== Clostridioides difficile Exodeoxyribonuclease 7 small subunit (xseB) [Q18B65] ==

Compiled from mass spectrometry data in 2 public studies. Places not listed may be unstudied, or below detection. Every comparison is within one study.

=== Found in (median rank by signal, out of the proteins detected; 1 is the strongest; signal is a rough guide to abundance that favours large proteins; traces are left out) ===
  cultured cells (Clostridioides difficile with Agathobacter rectalis)  rank 770 of 1700 (1 study)
  cultured cells  rank 1000 of 1700 (2 studies, 970 to 1100)

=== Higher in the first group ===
  Clostridioides difficile 630 grown anaerobically in mGAM medium; co-culture with Agathobacter rectalis vs mono-culture: 1.7× (n=4)